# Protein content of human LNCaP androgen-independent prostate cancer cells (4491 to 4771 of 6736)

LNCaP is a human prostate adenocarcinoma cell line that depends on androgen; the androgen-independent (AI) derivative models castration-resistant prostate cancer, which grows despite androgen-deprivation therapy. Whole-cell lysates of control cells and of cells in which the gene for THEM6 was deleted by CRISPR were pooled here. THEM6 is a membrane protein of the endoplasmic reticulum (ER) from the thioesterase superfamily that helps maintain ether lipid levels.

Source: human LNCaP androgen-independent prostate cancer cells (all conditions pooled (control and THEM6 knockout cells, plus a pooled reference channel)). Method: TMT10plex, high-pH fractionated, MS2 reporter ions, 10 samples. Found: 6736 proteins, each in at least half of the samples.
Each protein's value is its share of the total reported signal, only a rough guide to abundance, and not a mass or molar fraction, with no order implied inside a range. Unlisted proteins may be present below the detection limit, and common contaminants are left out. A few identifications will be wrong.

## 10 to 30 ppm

| Gene | Protein name |
| --- | --- |
| AASS | Alpha-aminoadipic semialdehyde synthase, mitochondrial |
| ABAT | 4-aminobutyrate aminotransferase, mitochondrial |
| ABCA2 | ATP-binding cassette sub-family A member 2 |
| ABCB10 | ATP-binding cassette sub-family B member 10, mitochondrial |
| ACSL4 | Long-chain-fatty-acid--CoA ligase 4 |
| ADCK5 | Uncharacterized aarF domain-containing protein kinase 5 |
| ADNP2 | Activity-dependent neuroprotector homeobox protein 2 |
| ALG6 | Dolichyl pyrophosphate Man9GlcNAc2 alpha-1,3-glucosyltransferase |
| ALKBH7 | Alpha-ketoglutarate-dependent dioxygenase alkB homolog 7, mitochondrial |
| AMZ2 | Archaemetzincin-2 |
| ANAPC5 | Anaphase-promoting complex subunit 5 |
| APIP | Methylthioribulose-1-phosphate dehydratase |
| ARHGAP18 | Rho GTPase-activating protein 18 |
| ARHGEF10 | Rho guanine nucleotide exchange factor 10 |
| ARHGEF7 | Rho guanine nucleotide exchange factor 7 |
| ARRB2 | Beta-arrestin-2 |
| ARRDC1 | Arrestin domain-containing protein 1 |
| ASMTL | Probable bifunctional dTTP/UTP pyrophosphatase/methyltransferase protein |
| ATAD3B | ATPase family AAA domain-containing protein 3B |
| ATG16L1 | Autophagy-related protein 16-1 |
| ATG4B | Cysteine protease ATG4B |
| ATG9A | Autophagy-related protein 9A |
| ATR | Serine/threonine-protein kinase ATR |
| AURKA | Aurora kinase A |
| BCL10 | B-cell lymphoma/leukemia 10 |
| BNIP2 | BCL2/adenovirus E1B 19 kDa protein-interacting protein 2 |
| BRD7 | Bromodomain-containing protein 7 |
| BUD23 | 18S rRNA (guanine-N(7))-methyltransferase |
| C1orf174 | UPF0688 protein C1orf174 |
| C6orf89 | Bombesin receptor-activated protein C6orf89 |
| CAMLG | Guided entry of tail-anchored proteins factor CAMLG |
| CAPN2 | Calpain-2 catalytic subunit |
| CCM2 | Cerebral cavernous malformations 2 protein |
| CCNB2 | G2/mitotic-specific cyclin-B2 |
| CDK19 | Cyclin-dependent kinase 19 |
| CEP135 | Centrosomal protein of 135 kDa |
| CEP350 | Centrosome-associated protein 350 |
| CEP78 | Centrosomal protein of 78 kDa |
| CERS4 | Ceramide synthase 4 |
| CHD1 | Chromodomain-helicase-DNA-binding protein 1 |
| CHMP2B | Charged multivesicular body protein 2b |
| CHRAC1 | Chromatin accessibility complex protein 1 |
| CLN5 | Bis(monoacylglycero)phosphate synthase CLN5 |
| CLP1 | Polyribonucleotide 5'-hydroxyl-kinase Clp1 |
| CNOT11 | CCR4-NOT transcription complex subunit 11 |
| CNOT2 | CCR4-NOT transcription complex subunit 2 |
| COG7 | Conserved oligomeric Golgi complex subunit 7 |
| COQ7 | NADPH-dependent 3-demethoxyubiquinone 3-hydroxylase, mitochondrial |
| COQ8B | Atypical kinase COQ8B, mitochondrial |
| COX18 | Cytochrome c oxidase assembly protein COX18, mitochondrial |
| CRELD2 | Protein disulfide isomerase CRELD2 |
| CTSL3P/CTSL/CTSK/… | Putative inactive cathepsin L-like protein CTSL3P |
| CXorf38 | Uncharacterized protein CXorf38 |
| DCAF11 | DDB1- and CUL4-associated factor 11 |
| DDR1 | Epithelial discoidin domain-containing receptor 1 |
| DHX40 | Probable ATP-dependent RNA helicase DHX40 |
| DIP2A | Disco-interacting protein 2 homolog A |
| DOHH | Deoxyhypusine hydroxylase |
| DPH2 | 2-(3-amino-3-carboxypropyl)histidine synthase subunit 2 |
| DUS3L | tRNA-dihydrouridine(47) synthase [NAD(P)(+)]-like |
| DVL3 | Segment polarity protein dishevelled homolog DVL-3 |
| DYNLT1 | Dynein light chain Tctex-type 1 |
| EDEM3 | ER degradation-enhancing alpha-mannosidase-like protein 3 |
| EEF1AKMT4/EEF1AKMT4-ECE2 | EEF1A lysine methyltransferase 4 |
| EEPD1 | Endonuclease/exonuclease/phosphatase family domain-containing protein 1 |
| EIF1AD | Probable RNA-binding protein EIF1AD |
| EIF2D | Eukaryotic translation initiation factor 2D |
| ELL | RNA polymerase II elongation factor ELL |
| ELP2 | Elongator complex protein 2 |
| EML3 | Echinoderm microtubule-associated protein-like 3 |
| ENPP4 | Bis(5'-adenosyl)-triphosphatase ENPP4 |
| EXOSC2 | Exosome complex component RRP4 |
| FADS1 | Acyl-CoA (8-3)-desaturase |
| FAM8A1 | Protein FAM8A1 |
| FBXO2 | F-box only protein 2 |
| FEM1A | Protein fem-1 homolog A |
| FHIP1B | FHF complex subunit HOOK-interacting protein 1B |
| FHOD1 | FH1/FH2 domain-containing protein 1 |
| FLVCR1 | Choline/ethanolamine transporter FLVCR1 |
| FRG1 | Protein FRG1 |
| GBP2 | Guanylate-binding protein 2 |
| GIPC1 | PDZ domain-containing protein GIPC1 |
| GMEB1 | Glucocorticoid modulatory element-binding protein 1 |
| GOLM2 | Protein GOLM2 |
| GPATCH11 | G patch domain-containing protein 11 |
| GPRIN1 | G protein-regulated inducer of neurite outgrowth 1 |
| GRPEL2 | GrpE protein homolog 2, mitochondrial |
| GSK3A | Glycogen synthase kinase-3 alpha |
| GSPT2 | Eukaryotic peptide chain release factor GTP-binding subunit ERF3B |
| GSTT1 | Glutathione S-transferase theta-1 |
| GTF3A | Transcription factor IIIA |
| HAUS1 | HAUS augmin-like complex subunit 1 |
| HDDC2 | 5'-deoxynucleotidase HDDC2 |
| HERC2 | E3 ubiquitin-protein ligase HERC2 |
| HEXIM2 | Protein HEXIM2 |
| HMCES | Abasic site processing protein HMCES |
| HSP90AB4P | Putative heat shock protein HSP 90-beta 4 |
| HUS1 | Checkpoint protein HUS1 |
| IBTK | Inhibitor of Bruton tyrosine kinase |
| IFT70A/IFT70B | Intraflagellar transport protein 70A |
| IGFBP3 | Insulin-like growth factor-binding protein 3 |
| IMPACT | Protein IMPACT |
| INPP5A | Inositol polyphosphate-5-phosphatase A |
| INPP5B | Type II inositol 1,4,5-trisphosphate 5-phosphatase |
| INTS10 | Integrator complex subunit 10 |
| INTS4 | Integrator complex subunit 4 |
| IPO13 | Importin-13 |
| ITCH | E3 ubiquitin-protein ligase Itchy homolog |
| ITPKB/ITPKA | Inositol-trisphosphate 3-kinase B |
| KDM4B | Lysine-specific demethylase 4B |
| KGD4 | Alpha-ketoglutarate dehydrogenase component 4 |
| KLHDC10 | Kelch domain-containing protein 10 |
| LONRF2 | LON peptidase N-terminal domain and RING finger protein 2 |
| LRATD2 | Protein LRATD2 |
| LRIG3/ADAM22/COL1A2 | Leucine-rich repeats and immunoglobulin-like domains protein 3 |
| LSM4 | U6 snRNA-associated Sm-like protein LSm4 |
| MAFB | Transcription factor MafB |
| MAGI3 | Membrane-associated guanylate kinase, WW and PDZ domain-containing protein 3 |
| MAN1A1 | Mannosyl-oligosaccharide 1,2-alpha-mannosidase IA |
| MAP2 | Microtubule-associated protein 2 |
| MAP3K20 | Mitogen-activated protein kinase kinase kinase 20 |
| MAP4K2 | Mitogen-activated protein kinase kinase kinase kinase 2 |
| MAPDA | N6-Methyl-AMP deaminase |
| MARVELD2 | MARVEL domain-containing protein 2 |
| MAVS | Mitochondrial antiviral-signaling protein |
| MAZ | Myc-associated zinc finger protein |
| MBD1 | Methyl-CpG-binding domain protein 1 |
| MBOAT2 | Membrane-bound glycerophospholipid O-acyltransferase 2 |
| MED10 | Mediator of RNA polymerase II transcription subunit 10 |
| MED30 | Mediator of RNA polymerase II transcription subunit 30 |
| Mgu | Uroporphyrinogen-III synthase |
| MRPL22 | Large ribosomal subunit protein uL22m |
| MRPL55 | Large ribosomal subunit protein mL55 |
| MSRA | Mitochondrial peptide methionine sulfoxide reductase |
| MTUS1 | Microtubule-associated tumor suppressor 1 |
| MYD88 | Myeloid differentiation primary response protein MyD88 |
| NAGA | Alpha-N-acetylgalactosaminidase |
| NBEAL2 | Neurobeachin-like protein 2 |
| NCOA4 | Nuclear receptor coactivator 4 |
| NCOA6 | Nuclear receptor coactivator 6 |
| NDUFAB1 | Acyl carrier protein, mitochondrial |
| NEBL | Nebulette |
| NECTIN1 | Nectin-1 |
| NEO1 | Neogenin |
| NF2 | Merlin |
| NFX1 | Transcriptional repressor NF-X1 |
| NKIRAS2 | NF-kappa-B inhibitor-interacting Ras-like protein 2 |
| NOL12 | Nucleolar protein 12 |
| NOM1 | Nucleolar MIF4G domain-containing protein 1 |
| NOTCH1 | Neurogenic locus notch homolog protein 1 |
| NRF1 | Nuclear respiratory factor 1 |
| OCIAD2 | OCIA domain-containing protein 2 |
| OSBPL1A | Oxysterol-binding protein-related protein 1 |
| OSBPL9 | Oxysterol-binding protein-related protein 9 |
| PALLD | Palladin |
| PANK1 | Pantothenate kinase 1 |
| PDF | Peptide deformylase, mitochondrial |
| PDP2 | [Pyruvate dehydrogenase [acetyl-transferring]]-phosphatase 2, mitochondrial |
| PFDN4 | Prefoldin subunit 4 |
| PFKFB3 | 6-phosphofructo-2-kinase/fructose-2,6-bisphosphatase 3 |
| PHKA2 | Phosphorylase b kinase regulatory subunit alpha, liver isoform |
| PHRF1 | PHD and RING finger domain-containing protein 1 |
| PIK3C3 | Phosphatidylinositol 3-kinase catalytic subunit type 3 |
| PITHD1 | PITH domain-containing protein 1 |
| PLK1 | Serine/threonine-protein kinase PLK1 |
| PLPBP | Pyridoxal phosphate homeostasis protein |
| PMF1 | Polyamine-modulated factor 1 |
| PNKD | Probable thioesterase PNKD |
| PNPLA2 | Patatin-like phospholipase domain-containing protein 2 |
| PPIP5K2 | Inositol hexakisphosphate and diphosphoinositol-pentakisphosphate kinase 2 |
| PPL | Periplakin |
| PPP1R18 | Phostensin |
| PPP4R1 | Serine/threonine-protein phosphatase 4 regulatory subunit 1 |
| PROM2 | Prominin-2 |
| PSEN1 | Presenilin-1 |
| PSMB3 | Proteasome subunit beta type-3 |
| PSMB9 | Proteasome subunit beta type-9 |
| PSMC3IP | Homologous-pairing protein 2 homolog |
| PTBP2 | Polypyrimidine tract-binding protein 2 |
| PTMA | Prothymosin alpha |
| PXMP2 | Peroxisomal membrane protein 2 |
| RAB24 | Ras-related protein Rab-24 |
| RABGAP1L | Rab GTPase-activating protein 1-like |
| RAD51 | DNA repair protein RAD51 homolog 1 |
| RAPH1 | Ras-associated and pleckstrin homology domains-containing protein 1 |
| RAVER2 | Ribonucleoprotein PTB-binding 2 |
| RBBP9 | Serine hydrolase RBBP9 |
| RBM5 | RNA-binding protein 5 |
| RBP5/RBP1 | Retinol-binding protein 5 |
| REL | Proto-oncogene c-Rel |
| REPS2 | RalBP1-associated Eps domain-containing protein 2 |
| REST | RE1-silencing transcription factor |
| RFK | Riboflavin kinase |
| RFT1 | Man(5)GlcNAc(2)-PP-dolichol translocation protein RFT1 |
| RGPD3 | RanBP2-like and GRIP domain-containing protein 3 |
| RICTOR | Rapamycin-insensitive companion of mTOR |
| RIPK2 | Receptor-interacting serine/threonine-protein kinase 2 |
| RPF1 | Ribosome production factor 1 |
| RREB1 | Ras-responsive element-binding protein 1 |
| RUNDC1 | RUN domain-containing protein 1 |
| RUSF1 | RUS family member 1 |
| RWDD2A | RWD domain-containing protein 2A |
| SCAMP4 | Secretory carrier-associated membrane protein 4 |
| SDHAF3 | Succinate dehydrogenase assembly factor 3, mitochondrial |
| SDHD | Succinate dehydrogenase [ubiquinone] cytochrome b small subunit, mitochondrial |
| SDR39U1 | Epimerase family protein SDR39U1 |
| SEC61B | Protein transport protein Sec61 subunit beta |
| SELENON | Selenoprotein N |
| SENP1 | Sentrin-specific protease 1 |
| SEPTIN10 | Septin-10 |
| SF3B5 | Splicing factor 3B subunit 5 |
| SHPRH | E3 ubiquitin-protein ligase SHPRH |
| SLAIN1 | SLAIN motif-containing protein 1 |
| SLC18B1 | MFS-type transporter SLC18B1 |
| SLC27A1 | Long-chain fatty acid transport protein 1 |
| SLC30A4 | Probable proton-coupled zinc antiporter SLC30A4 |
| SLC30A7 | Zinc transporter 7 |
| SLC33A1 | Acetyl-coenzyme A transporter 1 |
| SLC44A4 | Choline transporter-like protein 4 |
| SLC67A1 | Solute carrier family 67 member A1 |
| SLC9A7 | Sodium/hydrogen exchanger 7 |
| SMAD5 | Mothers against decapentaplegic homolog 5 |
| SMIM7 | Small integral membrane protein 7 |
| SMYD3 | Histone-lysine N-methyltransferase SMYD3 |
| SNF8 | Vacuolar-sorting protein SNF8 |
| SNX9 | Sorting nexin-9 |
| SOWAHB | Ankyrin repeat domain-containing protein SOWAHB |
| SPAG5 | Sperm-associated antigen 5 |
| SPIN4 | Spindlin-4 |
| SPINT2 | Kunitz-type protease inhibitor 2 |
| STARD10 | START domain-containing protein 10 |
| STK24 | Serine/threonine-protein kinase 24 |
| STK33 | Serine/threonine-protein kinase 33 |
| STON2 | Stonin-2 |
| STX18 | Syntaxin-18 |
| STXBP5L | Syntaxin-binding protein 5-like |
| SUV39H2 | Histone-lysine N-methyltransferase SUV39H2 |
| SYT7 | Synaptotagmin-7 |
| SZRD1 | SUZ RNA-binding domain-containing |
| TAF6L | TAF6-like RNA polymerase II p300/CBP-associated factor-associated factor 65 kDa subunit 6L |
| TBP/TBPL2 | TATA-box-binding protein |
| TGOLN2 | Trans-Golgi network integral membrane protein 2 |
| THBS1 | Thrombospondin-1 |
| THOC6 | THO complex subunit 6 |
| TMEM120A | Transmembrane protein 120A |
| TMEM167A | Protein kish-A |
| TMEM238 | Transmembrane protein 238 |
| TMEM263 | Transmembrane protein 263 |
| TMEM30A | Cell cycle control protein 50A |
| TOMM40L | Mitochondrial import receptor subunit TOM40B |
| TPRG1L | Tumor protein p63-regulated gene 1-like protein |
| TPRKB | EKC/KEOPS complex subunit TPRKB |
| TRIM56 | E3 ubiquitin-protein ligase TRIM56 |
| TRIM68 | E3 ubiquitin-protein ligase TRIM68 |
| TRMT10A | tRNA methyltransferase 10 homolog A |
| TSC22D4 | TSC22 domain family protein 4 |
| TUBA8 | Tubulin alpha-8 chain |
| TUBB3 | Tubulin beta-3 chain |
| UBE2Z | Ubiquitin-conjugating enzyme E2 Z |
| UBE4B | Ubiquitin conjugation factor E4 B |
| URB2 | Unhealthy ribosome biogenesis protein 2 homolog |
| USF2 | Upstream stimulatory factor 2 |
| USP8 | Ubiquitin carboxyl-terminal hydrolase 8 |
| VIL1 | Villin-1 |
| VRK3 | Serine/threonine-protein kinase VRK3 |
| WDFY1 | WD repeat and FYVE domain-containing protein 1 |
| WDFY3 | WD repeat and FYVE domain-containing protein 3 |
| WDR13 | WD repeat-containing protein 13 |
| WDR73 | Integrator complex assembly factor WDR73 |
| XIAP | E3 ubiquitin-protein ligase XIAP |
| YAP1 | Transcriptional coactivator YAP1 |
| ZCRB1 | Zinc finger CCHC-type and RNA-binding motif-containing protein 1 |
| ZFP36L2 | mRNA decay activator protein ZFP36L2 |
| ZHX2 | Zinc fingers and homeoboxes protein 2 |
| ZKSCAN1 | Zinc finger protein with KRAB and SCAN domains 1 |
| ZMYM1 | Zinc finger MYM-type protein 1 |
| ZNF385B | Zinc finger protein 385B |
| ZNF445 | Zinc finger protein 445 |
| ZNF460 | Zinc finger protein 460 |
| ZNF667 | Zinc finger protein 667 |
| ZYG11B | Protein zyg-11 homolog B |